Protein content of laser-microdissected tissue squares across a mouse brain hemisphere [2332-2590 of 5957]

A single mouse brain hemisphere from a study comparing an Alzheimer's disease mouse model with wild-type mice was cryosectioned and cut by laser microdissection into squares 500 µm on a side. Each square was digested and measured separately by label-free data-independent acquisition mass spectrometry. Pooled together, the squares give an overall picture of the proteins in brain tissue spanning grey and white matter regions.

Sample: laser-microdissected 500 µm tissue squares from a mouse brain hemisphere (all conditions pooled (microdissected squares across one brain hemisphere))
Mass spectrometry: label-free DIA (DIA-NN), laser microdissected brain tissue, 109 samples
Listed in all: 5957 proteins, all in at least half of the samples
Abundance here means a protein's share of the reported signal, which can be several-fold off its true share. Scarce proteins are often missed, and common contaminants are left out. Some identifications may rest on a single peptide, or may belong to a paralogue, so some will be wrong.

| rank | gene | protein name | share (ppm) | detected in |
| --- | --- | --- | --- | --- |
| 2332 | Llgl1 | Lethal(2) giant larvae protein homolog 1 | 62 | 95/109 |
| 2333 | Vps25 | Vacuolar protein-sorting-associated protein 25 | 62 | 109/109 |
| 2334 | Nwd2 | NACHT and WD repeat domain-containing protein 2 | 62 | 106/109 |
| 2335 | Tjp1 | Tight junction protein 1 | 62 | 109/109 |
| 2336 | Birc6 | Dual E2 ubiquitin-conjugating enzyme/E3 ubiquitin-protein ligase BIRC6 | 62 | 109/109 |
| 2337 | Dusp15 | Dual specificity protein phosphatase 15 | 62 | 105/109 |
| 2338 | Lrrc40 | Leucine-rich repeat-containing protein 40 | 62 | 109/109 |
| 2339 | Hdac2 | Histone deacetylase 2 | 61 | 100/109 |
| 2340 | Cc2d1a | Coiled-coil and C2 domain-containing protein 1A | 61 | 104/109 |
| 2341 | Rufy2 | RUN and FYVE domain-containing protein 2 | 61 | 99/109 |
| 2342 | Evi5l | Ecotropic viral integration site 5-like | 61 | 109/109 |
| 2343 | Cmtr1 | Cap-specific mRNA (nucleoside-2'-O-)-methyltransferase 1 | 61 | 105/109 |
| 2344 | Tmc7 | Transmembrane channel-like protein 7 | 61 | 69/109 |
| 2345 | Exoc5 | Exocyst complex component 5 | 61 | 109/109 |
| 2346 | Gsta4 | Glutathione S-transferase A4 | 61 | 97/109 |
| 2347 | Braf | Serine/threonine-protein kinase B-raf | 61 | 107/109 |
| 2348 | Pnpla8 | Calcium-independent phospholipase A2-gamma | 61 | 109/109 |
| 2349 | Hspa13 | Heat shock 70 kDa protein 13 | 61 | 102/109 |
| 2350 | Rbp1 | Retinol-binding protein 1 | 61 | 100/109 |
| 2351 | Ktn1 | Kinectin | 61 | 109/109 |
| 2352 | Bpnt2 | Golgi-resident adenosine 3',5'-bisphosphate 3'-phosphatase | 61 | 109/109 |
| 2353 | QNG1 | Queuosine 5'-phosphate N-glycosylase/hydrolase | 61 | 109/109 |
| 2354 | Gstk1 | Glutathione S-transferase kappa 1 | 61 | 109/109 |
| 2355 | Hagh | Hydroxyacylglutathione hydrolase, mitochondrial | 61 | 98/109 |
| 2356 | Nell2 | Protein kinase C-binding protein NELL2 | 61 | 100/109 |
| 2357 | Dnajb11 | DnaJ homolog subfamily B member 11 | 61 | 109/109 |
| 2358 | Hectd1 | E3 ubiquitin-protein ligase HECTD1 | 61 | 107/109 |
| 2359 | Pcbp3 | Poly(rC)-binding protein 3 | 61 | 100/109 |
| 2360 | Ppih | Peptidyl-prolyl cis-trans isomerase H | 61 | 99/109 |
| 2361 | Akt1 | RAC-alpha serine/threonine-protein kinase | 61 | 109/109 |
| 2362 | Kiaa0513 | Uncharacterized protein KIAA0513 | 61 | 96/109 |
| 2363 | Adcy5 | Adenylate cyclase type 5 | 60 | 108/109 |
| 2364 | Ftl1 | Ferritin light chain 1 | 60 | 102/109 |
| 2365 | Pgbd5 | PiggyBac transposable element-derived protein 5 | 60 | 104/109 |
| 2366 | Rps23 | Small ribosomal subunit protein uS12 | 60 | 98/109 |
| 2367 | Smcr8 | Guanine nucleotide exchange protein SMCR8 | 60 | 108/109 |
| 2368 | Kcnc1 | Voltage-gated potassium channel KCNC1 | 60 | 108/109 |
| 2369 | Tmem109 | Voltage-gated monoatomic cation channel TMEM109 | 60 | 84/109 |
| 2370 | Arhgap32 | Rho GTPase-activating protein 32 | 60 | 103/109 |
| 2371 | Serac1 | Protein SERAC1 | 60 | 106/109 |
| 2372 | Arvcf | Splicing regulator ARVCF | 60 | 109/109 |
| 2373 | Rpl8 | Large ribosomal subunit protein uL2 | 60 | 77/109 |
| 2374 | Fbxo45 | F-box/SPRY domain-containing protein 1 | 60 | 99/109 |
| 2375 | Gga3 | ADP-ribosylation factor-binding protein GGA3 | 60 | 109/109 |
| 2376 | Ggt7 | Glutathione hydrolase 7 | 60 | 109/109 |
| 2377 | Niban2 | Protein Niban 2 | 60 | 109/109 |
| 2378 | Stt3b | Dolichyl-diphosphooligosaccharide--protein glycosyltransferase subunit STT3B | 60 | 90/109 |
| 2379 | Maip1 | m-AAA protease-interacting protein 1, mitochondrial | 60 | 109/109 |
| 2380 | Dnajb2 | DnaJ homolog subfamily B member 2 | 60 | 101/109 |
| 2381 | Preb | Guanine nucleotide-exchange factor SEC12 | 60 | 92/109 |
| 2382 | Dpy30 | Protein dpy-30 homolog | 60 | 109/109 |
| 2383 | Zc2hc1a | Zinc finger C2HC domain-containing protein 1A | 60 | 108/109 |
| 2384 | Pdxdc1 | Pyridoxal-dependent decarboxylase domain-containing protein 1 | 60 | 107/109 |
| 2385 | Dgkg | Diacylglycerol kinase gamma | 60 | 90/109 |
| 2386 | Klc2 | Kinesin light chain 2 | 60 | 98/109 |
| 2387 | Mybbp1a | Myb-binding protein 1A | 60 | 109/109 |
| 2388 | Tomm7 | Mitochondrial import receptor subunit TOM7 homolog | 60 | 107/109 |
| 2389 | Oplah | 5-oxoprolinase | 60 | 105/109 |
| 2390 | Nt5c3a | Cytosolic 5'-nucleotidase 3A | 60 | 108/109 |
| 2391 | Rab24 | Ras-related protein Rab-24 | 60 | 104/109 |
| 2392 | Dcun1d1 | DCN1-like protein 1 | 60 | 109/109 |
| 2393 | Hip1 | Huntingtin-interacting protein 1 | 60 | 109/109 |
| 2394 | Gria4 | Glutamate receptor 4 | 60 | 109/109 |
| 2395 | Tpd52l1 | Tumor protein D53 | 60 | 107/109 |
| 2396 | Agpat4 | 1-acyl-sn-glycerol-3-phosphate acyltransferase delta | 59 | 108/109 |
| 2397 | Avl9 | Late secretory pathway protein AVL9 homolog | 59 | 108/109 |
| 2398 | Kcmf1 | E3 ubiquitin-protein ligase KCMF1 | 59 | 108/109 |
| 2399 | Pde1c | Dual specificity calcium/calmodulin-dependent 3',5'-cyclic nucleotide phosphodiesterase 1C | 59 | 85/109 |
| 2400 | Me2 | NAD-dependent malic enzyme, mitochondrial | 59 | 109/109 |
| 2401 | Ttpal | Alpha-tocopherol transfer protein-like | 59 | 107/109 |
| 2402 | F8a1 | 40-kDa huntingtin-associated protein | 59 | 109/109 |
| 2403 | Bax | Apoptosis regulator BAX | 59 | 108/109 |
| 2404 | Rab11fip2 | Rab11 family-interacting protein 2 | 59 | 109/109 |
| 2405 | Retreg3 | Reticulophagy regulator 3 | 59 | 104/109 |
| 2406 | Elavl2 | ELAV-like protein 2 | 59 | 96/109 |
| 2407 | Fry | Protein furry homolog | 59 | 109/109 |
| 2408 | Abcg2 | Broad substrate specificity ATP-binding cassette transporter ABCG2 | 59 | 109/109 |
| 2409 | Pisd | Phosphatidylserine decarboxylase proenzyme, mitochondrial | 59 | 103/109 |
| 2410 | Selenom | Selenoprotein M | 59 | 109/109 |
| 2411 | Dhx30 | ATP-dependent RNA helicase DHX30 | 59 | 109/109 |
| 2412 | Lama2 | Laminin subunit alpha-2 | 59 | 109/109 |
| 2413 | Edc4 | Enhancer of mRNA-decapping protein 4 | 59 | 109/109 |
| 2414 | Rpl5 | Large ribosomal subunit protein uL18 | 59 | 91/109 |
| 2415 | Slc6a9 | Sodium- and chloride-dependent glycine transporter 1 | 59 | 78/109 |
| 2416 | Upf2 | Regulator of nonsense transcripts 2 | 59 | 109/109 |
| 2417 | Tppp3 | Tubulin polymerization-promoting protein family member 3 | 59 | 91/109 |
| 2418 | Ipo4 | Importin-4 | 59 | 109/109 |
| 2419 | Sphk2 | Sphingosine kinase 2 | 59 | 109/109 |
| 2420 | Usp24 | Ubiquitin carboxyl-terminal hydrolase 24 | 59 | 109/109 |
| 2421 | Aacs | Acetoacetyl-CoA synthetase | 59 | 103/109 |
| 2422 | Cplx2 | Complexin-2 | 58 | 68/109 |
| 2423 | Pnpla6 | Patatin-like phospholipase domain-containing protein 6 | 58 | 109/109 |
| 2424 | Ube3b | Ubiquitin-protein ligase E3B | 58 | 109/109 |
| 2425 | Eif3f | Eukaryotic translation initiation factor 3 subunit F | 58 | 108/109 |
| 2426 | Armt1 | Damage-control phosphatase ARMT1 | 58 | 104/109 |
| 2427 | Tmpo | Lamina-associated polypeptide 2, isoforms beta/delta/epsilon/gamma | 58 | 105/109 |
| 2428 | Txnrd2 | Thioredoxin reductase 2, mitochondrial | 58 | 108/109 |
| 2429 | Pa2g4 | Proliferation-associated protein 2G4 | 58 | 103/109 |
| 2430 | Txndc12 | Thioredoxin domain-containing protein 12 | 58 | 109/109 |
| 2431 | Cdc42bpa | Serine/threonine-protein kinase MRCK alpha | 58 | 109/109 |
| 2432 | Fxyd6 | FXYD domain-containing ion transport regulator 6 | 58 | 87/109 |
| 2433 | Plcg1 | 1-phosphatidylinositol 4,5-bisphosphate phosphodiesterase gamma-1 | 58 | 109/109 |
| 2434 | Asl | Argininosuccinate lyase | 58 | 109/109 |
| 2435 | Necap2 | Adaptin ear-binding coat-associated protein 2 | 58 | 90/109 |
| 2436 | Pitrm1 | Presequence protease, mitochondrial | 58 | 109/109 |
| 2437 | 1700037H04Rik | RIKEN cDNA 1700037H04 gene | 58 | 80/109 |
| 2438 | Usp32 | Ubiquitin carboxyl-terminal hydrolase 32 | 58 | 109/109 |
| 2439 | Ncoa7 | Nuclear receptor coactivator 7 | 58 | 108/109 |
| 2440 | Erp44 | Endoplasmic reticulum resident protein 44 | 58 | 94/109 |
| 2441 | Jmy | Junction-mediating and -regulatory protein | 58 | 106/109 |
| 2442 | Nanp | N-acylneuraminate-9-phosphatase | 57 | 106/109 |
| 2443 | Calu | Calumenin | 57 | 108/109 |
| 2444 | Mast1 | Microtubule-associated serine/threonine-protein kinase 1 | 57 | 109/109 |
| 2445 | Tubg1 | Tubulin gamma-1 chain | 57 | 104/109 |
| 2446 | Clmn | Calmin | 57 | 109/109 |
| 2447 | Itgb8 | Integrin beta-8 | 57 | 109/109 |
| 2448 | Xpot | Exportin-T | 57 | 108/109 |
| 2449 | Nt5c2 | Cytosolic purine 5'-nucleotidase | 57 | 109/109 |
| 2450 | Celf1 | CUGBP Elav-like family member 1 | 57 | 91/109 |
| 2451 | Anapc13 | Anaphase-promoting complex subunit 13 | 57 | 109/109 |
| 2452 | Zswim8 | Zinc finger SWIM domain-containing protein 8 | 57 | 108/109 |
| 2453 | Nup155 | Nuclear pore complex protein Nup155 | 57 | 109/109 |
| 2454 | Pip5k1a | Phosphatidylinositol 4-phosphate 5-kinase type-1 alpha | 57 | 80/109 |
| 2455 | Ralgapb | Ral GTPase-activating protein subunit beta | 57 | 109/109 |
| 2456 | Gnpda1 | Glucosamine-6-phosphate deaminase 1 | 57 | 99/109 |
| 2457 | Nck2 | Cytoplasmic protein NCK2 | 57 | 108/109 |
| 2458 | FAM120A | Constitutive coactivator of PPAR-gamma-like protein 1 | 57 | 107/109 |
| 2459 | Trim32 | E3 ubiquitin-protein ligase TRIM32 | 57 | 109/109 |
| 2460 | Hax1 | HCLS1-associated protein X-1 | 57 | 100/109 |
| 2461 | Akr1b7 | Aldo-keto reductase family 1 member B7 | 57 | 71/109 |
| 2462 | Napepld | N-acyl-phosphatidylethanolamine-hydrolyzing phospholipase D | 57 | 108/109 |
| 2463 | Pnn | Pinin | 57 | 109/109 |
| 2464 | Ptgr2 | Prostaglandin reductase 2 | 57 | 105/109 |
| 2465 | Cdc23 | Cell division cycle protein 23 homolog | 57 | 108/109 |
| 2466 | Rpa1 | Replication protein A 70 kDa DNA-binding subunit | 57 | 106/109 |
| 2467 | Rpl13a | Large ribosomal subunit protein uL13 | 57 | 66/109 |
| 2468 | Eif5b | Eukaryotic translation initiation factor 5B | 57 | 109/109 |
| 2469 | Atp12a | Potassium-transporting ATPase alpha chain 2 | 57 | 73/109 |
| 2470 | Arsb | Arylsulfatase B | 57 | 105/109 |
| 2471 | Macroh2a2 | Core histone macro-H2A.2 | 57 | 88/109 |
| 2472 | Slc9a7 | Sodium/hydrogen exchanger 7 | 57 | 106/109 |
| 2473 | Chmp2a | Charged multivesicular body protein 2a | 57 | 101/109 |
| 2474 | Uba2 | SUMO-activating enzyme subunit 2 | 57 | 97/109 |
| 2475 | Ppp1r3f | Protein phosphatase 1 regulatory subunit 3F | 57 | 109/109 |
| 2476 | Atp6ap2 | Renin receptor | 57 | 109/109 |
| 2477 | Lnpep | Leucyl-cystinyl aminopeptidase | 57 | 109/109 |
| 2478 | Eif3k | Eukaryotic translation initiation factor 3 subunit K | 56 | 99/109 |
| 2479 | Prkcsh | Glucosidase 2 subunit beta | 56 | 86/109 |
| 2480 | Tpm4 | Tropomyosin alpha-4 chain | 56 | 94/109 |
| 2481 | Mtmr7 | Phosphatidylinositol-3-phosphate phosphatase MTMR7 | 56 | 108/109 |
| 2482 | Atg2b | Autophagy-related protein 2 homolog B | 56 | 109/109 |
| 2483 | Brinp1 | BMP/retinoic acid-inducible neural-specific protein 1 | 56 | 98/109 |
| 2484 | Mob1b/Mob1a | MOB kinase activator 1B | 56 | 105/109 |
| 2485 | Pomgnt2 | Protein O-linked-mannose beta-1,4-N-acetylglucosaminyltransferase 2 | 56 | 109/109 |
| 2486 | Rufy1 | RUN and FYVE domain-containing protein 1 | 56 | 105/109 |
| 2487 | Fahd1 | Oxaloacetate tautomerase FAHD1, mitochondrial | 56 | 109/109 |
| 2488 | Pfdn2 | Prefoldin subunit 2 | 56 | 96/109 |
| 2489 | Dnajc16 | DnaJ homolog subfamily C member 16 | 56 | 108/109 |
| 2490 | Cdc16 | Cell division cycle protein 16 homolog | 56 | 105/109 |
| 2491 | Thumpd1 | THUMP domain-containing protein 1 | 56 | 109/109 |
| 2492 | Trnt1 | CCA tRNA nucleotidyltransferase 1, mitochondrial | 56 | 109/109 |
| 2493 | Ppp1r12a | Protein phosphatase 1 regulatory subunit 12A | 56 | 108/109 |
| 2494 | Gipc1 | PDZ domain-containing protein GIPC1 | 56 | 108/109 |
| 2495 | Ccdc47 | PAT complex subunit CCDC47 | 56 | 102/109 |
| 2496 | Tspan2 | Tetraspanin-2 | 56 | 73/109 |
| 2497 | Sec11a | Signal peptidase complex catalytic subunit SEC11A | 56 | 109/109 |
| 2498 | Sugt1 | Protein SGT1 homolog | 56 | 104/109 |
| 2499 | Gsk3a | Glycogen synthase kinase-3 alpha | 56 | 107/109 |
| 2500 | Ptdss1 | Phosphatidylserine synthase 1 | 56 | 105/109 |
| 2501 | Rasa4 | Ras GTPase-activating protein 4 | 56 | 80/109 |
| 2502 | C1ql3 | Complement C1q-like protein 3 | 56 | 94/109 |
| 2503 | Cdk5rap3 | CDK5 regulatory subunit-associated protein 3 | 56 | 109/109 |
| 2504 | Pank4 | 4'-phosphopantetheine phosphatase | 56 | 109/109 |
| 2505 | Ndufa1 | NADH dehydrogenase [ubiquinone] 1 alpha subcomplex subunit 1 | 55 | 80/109 |
| 2506 | Adcy2 | Adenylate cyclase type 2 | 55 | 103/109 |
| 2507 | Chd4 | Chromodomain-helicase-DNA-binding protein 4 | 55 | 109/109 |
| 2508 | Acad10 | Acyl-CoA dehydrogenase family member 10 | 55 | 109/109 |
| 2509 | Zzef1 | Zinc finger ZZ-type and EF-hand domain-containing protein 1 | 55 | 109/109 |
| 2510 | Chordc1 | Cysteine and histidine-rich domain-containing protein 1 | 55 | 98/109 |
| 2511 | Abhd6 | Monoacylglycerol lipase ABHD6 | 55 | 98/109 |
| 2512 | Rimoc1 | RAB7A-interacting MON1-CCZ1 complex subunit 1 | 55 | 109/109 |
| 2513 | Pgap1 | GPI inositol-deacylase | 55 | 107/109 |
| 2514 | Lrrc4b | Leucine-rich repeat-containing protein 4B | 55 | 107/109 |
| 2515 | Abhd16a | Phosphatidylserine lipase ABHD16A | 55 | 101/109 |
| 2516 | Camsap1 | Calmodulin-regulated spectrin-associated protein 1 | 55 | 109/109 |
| 2517 | Plxnc1 | Plexin-C1 | 55 | 109/109 |
| 2518 | Nucb2 | Nucleobindin-2 | 55 | 103/109 |
| 2519 | Raph1 | Ras association (RalGDS/AF-6) and pleckstrin homology domains 1 | 55 | 108/109 |
| 2520 | Afg2b | ATPase family gene 2 protein homolog B | 55 | 66/109 |
| 2521 | Kcnc3 | Voltage-gated potassium channel KCNC3 | 55 | 107/109 |
| 2522 | Hectd3 | E3 ubiquitin-protein ligase HECTD3 | 55 | 109/109 |
| 2523 | Hdhd3 | Haloacid dehalogenase-like hydrolase domain-containing protein 3 | 55 | 109/109 |
| 2524 | Arfip2 | Arfaptin-2 | 55 | 84/109 |
| 2525 | G3bp1 | Ras GTPase-activating protein-binding protein 1 | 55 | 109/109 |
| 2526 | Stk32c | Serine/threonine-protein kinase 32C | 55 | 96/109 |
| 2527 | Nt5c3b | 7-methylguanosine phosphate-specific 5'-nucleotidase | 55 | 103/109 |
| 2528 | Ppp1r21 | Protein phosphatase 1 regulatory subunit 21 | 55 | 109/109 |
| 2529 | Txn2 | Thioredoxin, mitochondrial | 55 | 108/109 |
| 2530 | Arhgap33 | Rho GTPase-activating protein 33 | 55 | 102/109 |
| 2531 | Ero1a | ERO1-like protein alpha | 55 | 109/109 |
| 2532 | Inpp5j | Phosphatidylinositol 4,5-bisphosphate 5-phosphatase A | 55 | 109/109 |
| 2533 | Ntmt1 | N-terminal Xaa-Pro-Lys N-methyltransferase 1 | 55 | 109/109 |
| 2534 | Lin7b | Protein lin-7 homolog B | 55 | 99/109 |
| 2535 | Nae1 | NEDD8-activating enzyme E1 regulatory subunit | 55 | 109/109 |
| 2536 | Ddhd2 | Triacylglycerol hydrolase DDHD2 | 55 | 109/109 |
| 2537 | Slk | STE20-like serine/threonine-protein kinase | 55 | 107/109 |
| 2538 | Cspg4 | Chondroitin sulfate proteoglycan 4 | 55 | 109/109 |
| 2539 | Rbm8a | RNA-binding protein 8A | 55 | 101/109 |
| 2540 | Tubgcp3 | Gamma-tubulin complex component 3 | 55 | 109/109 |
| 2541 | Them6 | Protein THEM6 | 55 | 106/109 |
| 2542 | Scarb2 | Lysosome membrane protein 2 | 54 | 106/109 |
| 2543 | Ppp2r2c | Serine/threonine-protein phosphatase 2A 55 kDa regulatory subunit B gamma isoform | 54 | 107/109 |
| 2544 | Hccs | Holocytochrome c-type synthase | 54 | 106/109 |
| 2545 | Stt3a | Dolichyl-diphosphooligosaccharide--protein glycosyltransferase subunit STT3A | 54 | 101/109 |
| 2546 | Myo1b | Unconventional myosin-Ib | 54 | 109/109 |
| 2547 | Pycr3 | Pyrroline-5-carboxylate reductase 3 | 54 | 74/109 |
| 2548 | Chmp4b | Charged multivesicular body protein 4b | 54 | 105/109 |
| 2549 | Endog | Endonuclease G, mitochondrial | 54 | 103/109 |
| 2550 | Trappc13 | Trafficking protein particle complex subunit 13 | 54 | 89/109 |
| 2551 | Hcn1 | Potassium/sodium hyperpolarization-activated cyclic nucleotide-gated channel 1 | 54 | 108/109 |
| 2552 | Gatm | Glycine amidinotransferase, mitochondrial | 54 | 102/109 |
| 2553 | Rasal2 | RAS protein activator-like 2 | 54 | 109/109 |
| 2554 | Daam1 | Disheveled-associated activator of morphogenesis 1 | 54 | 108/109 |
| 2555 | Washc2 | WASH complex subunit 2 | 54 | 109/109 |
| 2556 | Sirt3 | NAD-dependent protein deacetylase sirtuin-3 | 54 | 97/109 |
| 2557 | Mark2 | Serine/threonine-protein kinase MARK2 | 54 | 94/109 |
| 2558 | Naa20 | N-alpha-acetyltransferase 20 | 54 | 103/109 |
| 2559 | Flnb | Filamin-B | 54 | 100/109 |
| 2560 | Aplp1 | Amyloid beta precursor like protein 1 | 54 | 102/109 |
| 2561 | Psmb5 | Proteasome subunit beta type-5 | 54 | 94/109 |
| 2562 | Arfgap2 | ADP-ribosylation factor GTPase-activating protein 2 | 54 | 109/109 |
| 2563 | Dnajb1 | DnaJ homolog subfamily B member 1 | 54 | 105/109 |
| 2564 | Pde6d | Retinal rod rhodopsin-sensitive cGMP 3',5'-cyclic phosphodiesterase subunit delta | 54 | 89/109 |
| 2565 | Ampd3 | AMP deaminase 3 | 54 | 109/109 |
| 2566 | Cpm | Carboxypeptidase M | 54 | 106/109 |
| 2567 | Eif3i | Eukaryotic translation initiation factor 3 subunit I | 54 | 98/109 |
| 2568 | Aspscr1 | Tether containing UBX domain for GLUT4 | 54 | 109/109 |
| 2569 | Sipa1l1 | Signal-induced proliferation-associated 1-like protein 1 | 54 | 105/109 |
| 2570 | Fbxo6 | F-box only protein 6 | 54 | 108/109 |
| 2571 | Fuom | Fucose mutarotase | 54 | 108/109 |
| 2572 | Dag1 | Dystroglycan 1 | 54 | 92/109 |
| 2573 | Rabgap1l | Rab GTPase-activating protein 1-like | 54 | 109/109 |
| 2574 | Vps35l | VPS35 endosomal protein-sorting factor-like | 53 | 109/109 |
| 2575 | Adrm1 | Proteasomal ubiquitin receptor ADRM1 | 53 | 105/109 |
| 2576 | Tial1 | Nucleolysin TIAR | 53 | 109/109 |
| 2577 | Robo2 | Roundabout homolog 2 | 53 | 108/109 |
| 2578 | Alad | Delta-aminolevulinic acid dehydratase | 53 | 109/109 |
| 2579 | Eml1 | Echinoderm microtubule-associated protein-like 1 | 53 | 104/109 |
| 2580 | Dcakd | Dephospho-CoA kinase domain-containing protein | 53 | 109/109 |
| 2581 | Osbpl6 | Oxysterol-binding protein-related protein 6 | 53 | 109/109 |
| 2582 | Brinp2 | BMP/retinoic acid-inducible neural-specific protein 2 | 53 | 108/109 |
| 2583 | Top1 | DNA topoisomerase 1 | 53 | 94/109 |
| 2584 | Brsk1 | Serine/threonine-protein kinase BRSK1 | 53 | 108/109 |
| 2585 | Prkaca | cAMP-dependent protein kinase catalytic subunit alpha | 53 | 109/109 |
| 2586 | Larp1 | La-related protein 1 | 53 | 105/109 |
| 2587 | Faf2 | FAS-associated factor 2 | 53 | 100/109 |
| 2588 | Ttc38 | Tetratricopeptide repeat protein 38 | 53 | 109/109 |
| 2589 | Mast3 | Microtubule-associated serine/threonine-protein kinase 3 | 53 | 105/109 |
| 2590 | Acss1 | Acetyl-coenzyme A synthetase 2-like, mitochondrial | 53 | 108/109 |